Title: Canis lupus GALE UDP-glucose 4-epimerase [F1PI88]

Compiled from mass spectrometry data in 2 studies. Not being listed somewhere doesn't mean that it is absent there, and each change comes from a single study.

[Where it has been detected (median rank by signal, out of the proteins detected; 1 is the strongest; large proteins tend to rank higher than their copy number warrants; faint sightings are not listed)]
endothelial colony-forming cells	no. 2700 of 7200 (1 study)

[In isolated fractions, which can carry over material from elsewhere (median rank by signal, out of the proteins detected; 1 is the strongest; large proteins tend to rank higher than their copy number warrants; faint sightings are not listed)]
distal colon, mucus	no. 700 of 3600 (1 study)
proximal colon, mucus	no. 680 of 3200 (1 study)
jejunum, mucus	no. 960 of 3500 (1 study)